# H4-I (Histone H4), Chlamydomonas reinhardtii

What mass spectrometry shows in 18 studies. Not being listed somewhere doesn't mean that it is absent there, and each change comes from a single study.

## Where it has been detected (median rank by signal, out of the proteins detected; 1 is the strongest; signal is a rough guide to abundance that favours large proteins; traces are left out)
- cultured cells [#74 of 2700 (16 studies, middle half 47 to 180)]

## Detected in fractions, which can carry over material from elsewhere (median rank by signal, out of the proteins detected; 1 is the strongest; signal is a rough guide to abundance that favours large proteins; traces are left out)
- cultured cells, nucleus [#16 of 460 (1 study)]
- cultured cells, membranes [#320 of 1800 (1 study)]